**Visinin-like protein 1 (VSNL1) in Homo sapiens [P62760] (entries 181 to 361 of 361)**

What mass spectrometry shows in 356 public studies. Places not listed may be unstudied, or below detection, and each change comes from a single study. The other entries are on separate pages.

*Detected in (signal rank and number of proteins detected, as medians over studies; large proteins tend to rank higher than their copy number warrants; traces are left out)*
* urothelial cells (Homo sapiens with BK polyomavirus); #4800 of 7500 (1 study)
* embryoid bodies; #4800 of 7200 (1 study)
* GSC456 glioblastoma stem cells; #4800 of 7000 (1 study)
* hESC-derived organoids; #4900 of 7200 (1 study)
* KYSE-270 cells; #5400 of 8300 (1 study)
* ovarian tumor; #5800 of 8900 (1 study)
* HEK293 cells; #5800 of 8700 (1 study)
* JJN-3 cells; #5900 of 8400 (1 study)
* SK-MEL-28 cells; #7600 of 11000 (1 study)

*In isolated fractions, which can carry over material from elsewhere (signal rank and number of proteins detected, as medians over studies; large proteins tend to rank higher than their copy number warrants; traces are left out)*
* white matter, extracellular vesicles; #20 of 3500 (1 study)
* cerebral cortex, synaptoneurosomes; #69 of 5400 (1 study)
* prefrontal cortex, large extracellular vesicles; #34 of 1100 (1 study)
* frontal cortex, extracellular matrix; #49 of 900 (1 study)
* frontal cortex, aggregate-depleted supernatant; #66 of 1500 (1 study)
* hippocampus, RIPA buffer extract; #120 of 4200 (1 study)
* spinal cord, synaptoneurosomes; #160 of 5500 (1 study)
* brain, extracellular vesicles; #110 of 2400 (2 studies, 49 to 180)
* prefrontal cortex, small extracellular vesicles; #54 of 510 (1 study)
* brain white matter, myelin; #170 of 4600 (1 study)
* hippocampus, lysis buffer extract; #170 of 4300 (1 study)
* neuroblastoma xenograft, plasma membrane; #190 of 4400 (1 study)
* subventricular zone, extracellular matrix; #81 of 700 (1 study)
* cerebral cortex, microvessels; #250 of 6100 (1 study)
* angular gyrus, Sarkosyl-soluble fraction; #280 of 4000 (1 study)
* cingulate gyrus, sarkosyl-insoluble fraction; #160 of 1100 (1 study)
* cerebral cortex, synaptosomes; #150 of 840 (1 study)
* N/TERT keratinocytes, cell surface; #280 of 2800 (1 study)
* Brodmann area 39 cortex, sarkosyl-insoluble fraction; #190 of 1200 (1 study)
* frontal cortex, high-speed pellet; #200 of 1100 (1 study)
* SH-SY5Y cells, plasma membrane; #510 of 4600 (1 study)
* frontal cortex, sarkosyl-insoluble fraction; #330 of 1400 (2 studies, 190 to 470)
* brain microvessels, microvessels; #360 of 1600 (1 study)
* brain, sarkosyl-insoluble fraction; #480 of 2500 (1 study)
* HCT116 cells, membranes; #640 of 3800 (1 study)
* Man-13 embryonic stem cells, culture medium; #510 of 2300 (1 study)
* middle frontal gyrus, membranes; #490 of 1700 (1 study)
* NB-EBC1 cells, plasma membrane; #870 of 5000 (1 study)
* retina, RIPA buffer extract; #840 of 4600 (1 study)
* fetal cortex cerebroids, cellular CHAPS-soluble fraction; #800 of 2700 (1 study)
* angular gyrus, sarkosyl-insoluble fraction; #1400 of 7500 (1 study)
* retina, lysis buffer extract; #1100 of 4400 (1 study)
* NGP cells, plasma membrane; #1400 of 5500 (1 study)

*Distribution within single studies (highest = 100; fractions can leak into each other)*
* large intestine cancer cell lines 100, upper aerodigestive tract cancer cell lines 73, liver cancer cell lines 62, bone cancer cell lines 35, down to endometrium cancer cell lines 6
* HCC1187 cells 100, HCC70 cells 43, HCC1954 cells 34, BT-549 cells 16, down to SK-BR-3 cells 10
* HCC1599 cells 100, MDA-MB-468 cells 9, SUM185PE cells 9, HCC1937 cells 9, down to BT-549 cells 7
* induced pluripotent stem cells 100, embryoid bodies 29, foreskin fibroblasts 7
* induced pluripotent stem cells 100, HT-29 cells 4, RKO cells 2
* embryonic stem cells 100, embryoid bodies 73, foreskin fibroblasts 33
* embryonic stem cells 100, embryoid bodies 25, foreskin fibroblasts 14
* RPMI-7951 cells 100, SK-MEL-1 cells 90, A375 cells 89, G-361 cells 36, down to SK-MEL-3 cells 12
* MN-60 cells 100, TANOUE cells 51, CCRF-SB cells 41, COG-LL-356h cells 36, down to KOPN-8 cells 8
* 2102Ep cells 100, embryonic stem cells 35
* induced pluripotent stem cells 100
* CAL-33 cells 100, Jurkat cells 24, SK-N-AS cells 21, HEK293T cells 5
* HCT116 cells 100, RPE1 cells 7, HEK293T cells 4, U2OS cells 2
* Huh7 cells 100, HepG2 cells 61, HuH-1 cells 47, Hep3B cells 43, down to SNU-387 cells 1
* Huh7 cells 100, HepG2 cells 61, HuH-1 cells 47, Hep3B cells 43, down to PH5CM-LTb1 cells 1
* MCF10A cells 100, MDA-MB-231 cells 3, BT-549 cells 3

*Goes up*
* gemcitabine (20 nM, 24 h) vs untreated — human A375 melanoma cells — 1.8x (n=3)
* gefitinib (48 h) vs untreated, both with control siRNA — human A431 epidermoid carcinoma cells — 1.4x (n=3)
* osteogenic induction for 14 days vs growth medium (day 0), mock control cells — human ASC/TERT1 adipose-derived mesenchymal stem cells carrying an empty vector — 1.8x (n=3)
* osteogenic induction for 14 days vs growth medium (day 0), control shRNA cells — human ASC/TERT1 adipose-derived mesenchymal stem cells carrying a control shRNA vector — 4.2x (n=3)
* SARS-CoV-2 infection (24 h) vs mock — human Calu-3 cells — 1.6x (n=3)
* colorectal cancer tumor vs adjacent normal tissue — colon tissue from colorectal cancer patients — 4.1x (n=45)
* LIN28B siRNA vs non-targeting control siRNA — human Daoy medulloblastoma cells — 4.1x (n=3)
* 14 days of differentiation (PBS) vs undifferentiated — human neural stem cells differentiated in culture for 14 days vs human neural stem cells in culture — quantified only in PBS (n=3)
* 30 days of differentiation vs undifferentiated stem cells — human neocortex-derived neuroepithelial stem cell cultures — 3.5x (n=3)
* 60 days of differentiation vs undifferentiated stem cells — human neocortex-derived neuroepithelial stem cell cultures — 9x (n=3)
* 90 days of differentiation vs undifferentiated stem cells — human neocortex-derived neuroepithelial stem cell cultures — 8.7x (n=3)
* DRESS vs healthy skin — pan-cytokeratin-positive keratinocytes laser-microdissected from FFPE skin biopsies of people — 1.8x (n=5)
* toxic epidermal necrolysis vs healthy skin — pan-cytokeratin-positive keratinocytes laser-microdissected from FFPE skin biopsies of people — 1.9x (n=5)
* 5 µM FRB44 vs untreated — patient-derived GNS166 glioma stem cells cultured as adherent neural stem cell cultures — 2.7x (n=4)
* 5 µM FRB56 vs untreated — patient-derived GNS166 glioma stem cells cultured as adherent neural stem cell cultures — 2.5x (n=4)
* filaggrin shRNA knockdown vs scrambled shRNA control — human HaCaT keratinocyte cells transduced with lentiviral shRNA — 2.2x (n=4)
* PNPLA3-I148M vs wild-type PNPLA3 — human Hep3B hepatoma cells with endogenous PNPLA3 (HiBiT-tagged) — 1.3x (n=8)
* PNPLA3-I148M vs wild-type PNPLA3, both treated with oleic acid for 16 h — human Hep3B hepatoma cells with endogenous PNPLA3 (HiBiT-tagged) — 1.5x (n=8)
* iPSC 201B7 vs parental dermal fibroblasts — human induced pluripotent stem cells 201B7 vs human dermal fibroblasts HDF1388 in culture — quantified only in iPSC (n=3)
* lesional vs non-lesional skin of psoriasis patients — laser-microdissected inner epidermis (excluding stratum corneum) of human skin biopsies — 2.4x (n=8)
* lesional psoriasis skin vs healthy control skin — laser-microdissected inner epidermis (excluding stratum corneum) of human skin biopsies — 2.5x (n=8)
* passage 0 vs day 17 of differentiation — human induced pluripotent stem cells differentiated into keratinocytes in culture — 2.4x (n=5)
* day 17 of differentiation vs day 0 iPSCs — human Ff-I01 iPSCs differentiated into hepatocyte-like cells in 2D culture — 1.6x (n=2)
* day 21 of differentiation vs day 0 iPSCs — human Ff-I01 iPSCs differentiated into hepatocyte-like cells in 2D culture — 2.4x (n=3)
* apical-out suspension culture vs Matrigel culture, both in differentiation medium for 6 days — human jejunal enteroids derived from adult stem cells — 8.2x (n=4)
* hepatocellular carcinoma vs intrahepatic cholangiocarcinoma on normal liver — fresh-frozen tumour tissue from patients with liver or bile duct cancers — 6.8x (n=6)
* squamous cell carcinoma vs adenocarcinoma — early-stage non-small cell lung cancer tumours — 4.7x (n=32)
* palbociclib (7 days) vs DMSO, in serum-containing medium — human MDA-MB-231 breast cancer cells — 1.5x (n=2)
* palbociclib (7 days) vs DMSO, serum-free medium for the last 24 h — human MDA-MB-231 breast cancer cells — 1.5x (n=3)
* IFN-γ (24 h) vs no IFN-γ, both with negative control siRNA — human NCI-H1944 lung adenocarcinoma cells — 1.4x (n=3)
* IFN-γ (48 h) vs no IFN-γ, both with negative control siRNA — human NCI-H1944 lung adenocarcinoma cells — 1.3x (n=3)
* day 59 duct-like organoids vs day 13 pancreatic progenitors — pancreatic cells differentiated in vitro from human embryonic stem cell line HUES8 — 2x (n=3)
* HFrEF with right ventricular dysfunction vs non-failing donor hearts — right ventricular myocardium of human hearts — 1.5x (n=10)
* 7 days after wounding vs 1 day after wounding — full-thickness skin biopsies from leg wounds of healthy older adults — 1.5x (n=14)
* MPP8 knockout vs non-targeting control — human SK-N-BE2 neuroblastoma cells expressing Cas9 — quantified only in MPP8 knockout (n=3)
* IFNγ priming vs no priming, both infected with EPEC-0 for 2 h — human SNU-C5 colorectal cancer cells — 2.4x (n=2)
* IFNγ priming vs no priming, both infected with EPEC-1 for 2 h — human SNU-C5 colorectal cancer cells — 2.2x (n=2)
* 1 day vs 0 min of differentiation — human pluripotent stem cells differentiating into cerebral organoids — 1.6x (n=4)
* 4 days vs 0 min of differentiation — human pluripotent stem cells differentiating into cerebral organoids — 1.8x (n=4)
* day 60 vs day 40 — intact dorsal forebrain-enriched telencephalic organoids grown from human H9 embryonic stem cells — 2.8x (n=3)
* day 90 vs day 60 — intact dorsal forebrain-enriched telencephalic organoids grown from human H9 embryonic stem cells — 1.9x (n=3)

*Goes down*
* CR-1-31-B (10 nM, 36 h) vs DMSO — human A375 melanoma cells — 2.2x (n=4)
* CR-1-31-B (10 nM, 36 h) vs DMSO — BRAF-inhibitor-resistant human A375R melanoma cells selected with PLX4032 — 1.7x (n=4)
* triple-negative breast tumor vs matched adjacent non-tumor tissue — surgically resected breast tissue from patients with triple-negative breast cancer — 1.8x (n=9)
* BT-549 triple-negative breast cancer cells vs non-tumorigenic MCF-10A cells — human BT-549 breast cancer cells vs human MCF-10A breast epithelial cells — 35x (n=9)
* day 43 vs day 0 of differentiation — human cerebral organoids derived from stem cells — 2.1x (n=4)
* day 70 vs day 0 of differentiation — human cerebral organoids derived from stem cells — 1.3x (n=4)
* covalent PIN1 inhibitor CL41 vs DMSO — cultured human cells — 1.5x (n=2)
* covalent PIN1 inhibitor CL71 vs DMSO — cultured human cells — 1.6x (n=2)
* covalent PIN1 inhibitor CL74 vs DMSO — cultured human cells — 1.4x (n=2)
* embryoid bodies vs iPSCs — embryoid bodies differentiated from human hi12 iPSCs vs human hi12 induced pluripotent stem cells — 3.6x (n=3)
* embryoid body differentiation vs undifferentiated stem cells — embryoid bodies differentiated from human H9 embryonic stem cells vs human H9 embryonic stem cells — 1.4x (n=3)
* embryoid body differentiation vs undifferentiated stem cells — embryoid bodies differentiated from human HS980 embryonic stem cells vs human HS980 embryonic stem cells — 3.9x (n=3)
* BRG1 knockout after 8 months vs early time point — human HCT116 colorectal cancer cells — 1.9x (n=2)
* auranofin vs untreated control — human HCT116 colorectal carcinoma cells — 2.7x (n=3)
* chronic heat stress 39 °C for 1 day vs 37 °C, wild type — human HEK293T cells — 2.3x (n=3)
* day 12 of hepatogenic differentiation vs day 0 undifferentiated — human induced pluripotent stem cells undergoing hepatogenic differentiation — 2.2x (n=4)
* induced hepatocytes vs iPSCs, both control — induced hepatocytes differentiated from human iPSCs in culture vs human induced pluripotent stem cells — quantified only in iPSC control (n=5)
* Ngn2-induced neurons (18 days) vs hiPSCs — human hiPSC-derived Ngn2-induced neurons vs human hiPSCs — 2.6x (n=2)
* differentiation time point 10 vs time point 1 — human iPSC-derived NGN2-induced glutamatergic neurons — 17x (n=2)
* day 1 vs day 0 of neuronal differentiation — H9 human embryonic stem cells differentiating into induced neurons by NGN2 induction — 1.9x (n=2)
* day 2 vs day 0 of neuronal differentiation — H9 human embryonic stem cells differentiating into induced neurons by NGN2 induction — 2.3x (n=2)
* day 4 vs day 0 of neuronal differentiation — H9 human embryonic stem cells differentiating into induced neurons by NGN2 induction — 2.9x (n=2)
* day 6 vs day 0 of neuronal differentiation — H9 human embryonic stem cells differentiating into induced neurons by NGN2 induction — 4.1x (n=2); this study has 3 more such comparisons
* day 7 of neuronal induction vs undifferentiated iPSCs — human iPSC-derived cells carrying doxycycline-inducible NGN2, cultured feeder-free — 5.8x (n=3)
* day 14 of neuronal induction vs undifferentiated iPSCs — human iPSC-derived cells carrying doxycycline-inducible NGN2, cultured feeder-free — 6.9x (n=3)
* iPSC-derived endothelial cells (day 21) vs undifferentiated iPSCs — human iPSC-derived endothelial cells vs human induced pluripotent stem cells — quantified only in iPSC (n=3)
* day 17 of differentiation vs day 0 — human induced pluripotent stem cells differentiated into keratinocytes in culture — 4.8x (n=5)
* day 3 of neuronal differentiation vs undifferentiated iPSCs — human KOLF2.1J iPSCs differentiated into neurons in culture — 4.2x (n=5)
* day 7 of neuronal differentiation vs undifferentiated iPSCs — human KOLF2.1J iPSCs differentiated into neurons in culture — 4x (n=5)
* day 10 of neuronal differentiation vs undifferentiated iPSCs — human KOLF2.1J iPSCs differentiated into neurons in culture — 2.8x (n=5)
* day 14 of neuronal differentiation vs undifferentiated iPSCs — human KOLF2.1J iPSCs differentiated into neurons in culture — 2x (n=5); this study has 2 more such comparisons
* day 1 vs day 0 of doxycycline-induced NGN3 differentiation — human NGN3-inducible iPSC-derived neurons (NGN3m line) differentiated in culture — 2.5x (n=3)
* day 3 vs day 0 of doxycycline-induced NGN3 differentiation — human NGN3-inducible iPSC-derived neurons (NGN3m line) differentiated in culture — 3.8x (n=3)
* day 5 vs day 0 of doxycycline-induced NGN3 differentiation — human NGN3-inducible iPSC-derived neurons (NGN3m line) differentiated in culture — 6x (n=3)
* day 5 vs day 3 of doxycycline-induced NGN3 differentiation — human NGN3-inducible iPSC-derived neurons (NGN3m line) differentiated in culture — 1.6x (n=3)
* day 4 of differentiation vs day 0 iPSCs — human Ff-I01 iPSCs differentiated into hepatocyte-like cells in 2D culture — 5.4x (n=2)
* day 7 of differentiation vs day 0 iPSCs — human Ff-I01 iPSCs differentiated into hepatocyte-like cells in 2D culture — 14x (n=3)
* day 9 of differentiation vs day 0 iPSCs — human Ff-I01 iPSCs differentiated into hepatocyte-like cells in 2D culture — 17x (n=3)
* day 11 of differentiation vs day 0 iPSCs — human Ff-I01 iPSCs differentiated into hepatocyte-like cells in 2D culture — 9.7x (n=3)
* hepatocellular carcinoma tumor vs adjacent non-tumorous liver — immune cell-depleted cell pellets (tumor, hepatocyte and stromal cells) from liver tissue of patients with hepatocellular carcinoma — 1.8x (n=29)
* TR-57 (150 nM, 48 h) vs DMSO vehicle — human MDA-MB-231 triple-negative breast cancer cells — 2.2x (n=11)
* MDA-MB-231 triple-negative breast cancer cells vs non-tumorigenic MCF-10A cells — human MDA-MB-231 breast cancer cells vs human MCF-10A breast epithelial cells — 29x (n=9)
* differentiation time point 10 vs time point 1 — human iPSC-derived patterned motor neurons — 6.5x (n=2)
* neural progenitor cells vs pluripotent stem cells — neural progenitor cells differentiated from human induced pluripotent stem cells vs human induced pluripotent stem cells — quantified only in iPSC (n=6)
* day 21 neural stem cells vs day 0 iPSCs — 3D neural stem cell spheroids derived from human SBAD2 iPSCs by neural induction vs human SBAD2 induced pluripotent stem cells — quantified only in hiPSC D0 (n=5)
* day 120 vs day 40 in hSYN1::dTomato+ neurons — hSYN1::dTomato-positive cells FACS-sorted from telencephalic organoids grown from human H9 dual reporter stem cells — 2.5x (n=3)
* retinoic acid (7 days) vs vehicle — human SH-SY5Y neuroblastoma cells — quantified only in vehicle 7 d (n=3)
* FT671 vs DMSO, undifferentiated — human SH-SY5Y neuroblastoma cells — 2.3x (n=3)
* retinoic acid in 10% FBS for 6 days vs undifferentiated — human SH-SY5Y neuroblastoma cells — 2.6x (n=3)
* retinoic acid then retinoic acid plus TPA in 10% FBS for 6 days vs undifferentiated — human SH-SY5Y neuroblastoma cells — 2.4x (n=3)
* retinoic acid in 3% FBS for 6 days vs undifferentiated — human SH-SY5Y neuroblastoma cells — 2.4x (n=3)
* retinoic acid then retinoic acid plus TPA in 3% FBS for 6 days vs undifferentiated — human SH-SY5Y neuroblastoma cells — 1.6x (n=3)
* 8 days vs 0 min of differentiation — human pluripotent stem cells differentiating into cerebral organoids — 1.5x (n=4)
* semantic dementia vs non-demented controls — laser-microdissected grey matter of temporal cortex from human post-mortem brain — 1.7x (n=22)
* 2% DMSO vs N2B27 medium without DMSO — human naive pluripotent stem cells differentiated in 2D culture toward trophectoderm — 13x

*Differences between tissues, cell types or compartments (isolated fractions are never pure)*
* embryonal carcinoma cells vs foreskin fibroblasts — Homo sapiens — quantified only in EC cells (n=3)
* density fraction 4 (endo-lysosomal-enriched EVs) vs fraction 1 (plasma membrane-enriched EVs) — extracellular vesicles isolated by density gradient from postmortem brain tissue of individuals with Alzheimer's disease — 2.6x lower (n=8)
* density fraction 7 (mitochondria-enriched EVs) vs fraction 4 (endo-lysosomal-enriched EVs) — extracellular vesicles isolated by density gradient from postmortem brain tissue of individuals with Alzheimer's disease — 1.5x lower (n=8)
* density fraction 8 vs fraction 1 — extracellular vesicles isolated by density gradient from postmortem brain tissue of individuals with Alzheimer's disease — 2.4x lower (n=5)
* cultured fibroblasts vs cultured keratinocytes — Homo sapiens — quantified only in keratinocytes (n=5)
* heavy EVs vs small EVs — conditioned medium of human DiFi colorectal cancer cells grown in a 3D hollow-fiber bioreactor — 6.6x lower (n=4)
* non-vesicular fraction vs small EVs — conditioned medium of human DiFi colorectal cancer cells grown in a 3D hollow-fiber bioreactor — quantified only in Small EVs (n=4)
* embryonic stem cells vs foreskin fibroblasts — Homo sapiens — quantified only in hESCs (n=3)
* fibroblasts vs embryonic stem cells — Homo sapiens — 6.1x lower (n=3)
* fibroblasts vs iPSCs — Homo sapiens — 14x lower (n=3)
* foreskin fibroblasts vs H9 embryonic stem cells — Homo sapiens — 3x lower (n=3)
* foreskin fibroblasts vs HS980 embryonic stem cells — Homo sapiens — 6.9x lower (n=3)
* HepG2 cells vs PH5CH hepatocytes — Homo sapiens — quantified only in HepG2 (n=3)
* HT-29 cells vs iPSCs — Homo sapiens — 28x lower (n=3)
* Huh-7 Lunet hepatoma cells vs HEK293 cells — Homo sapiens — quantified only in Huh-7 Lunet (n=4)
* HUVECs vs iPSCs — Homo sapiens — quantified only in iPSC (n=3)
* hiPS cells vs HEK293 cells, both carrying inducible KRAB-dCas9 — Homo sapiens — 610x higher (n=3)
* left atrium vs left ventricle — human heart tissue biopsies from patients undergoing mitral valve surgery — 2.8x higher (n=3)
* hSYN1::dTomato+ neurons vs SOX2::EGFP+ progenitors at day 40 — Homo sapiens — 3.8x higher (n=3)
* hSYN1::dTomato+ neurons vs SOX2::EGFP+ progenitors at day 60 — Homo sapiens — 7.2x higher (n=3)
* hSYN1::dTomato+ neurons vs SOX2::EGFP+ progenitors at day 90 — Homo sapiens — 3.6x higher (n=3)
* RKO cells vs iPSCs — Homo sapiens — 44x lower (n=3)
* small extracellular vesicles vs cell lysate — human SW480 colorectal cancer cells — 3.1x higher (n=3)
* large extracellular vesicles vs cell lysate — human SW480 colorectal cancer cells — 3.4x higher (n=3)
* small membrane-bound remnants vs cell lysate — human SW480 colorectal cancer cells — 1.8x higher (n=3)
* purified myelin vs white matter homogenate — Homo sapiens white matter — 1.9x lower (n=2)

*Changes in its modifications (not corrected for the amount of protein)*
* S177 phosphorylation (P62760): 10% serum (10 min) vs untreated — human HaCaT cells — 15x lower (n=4)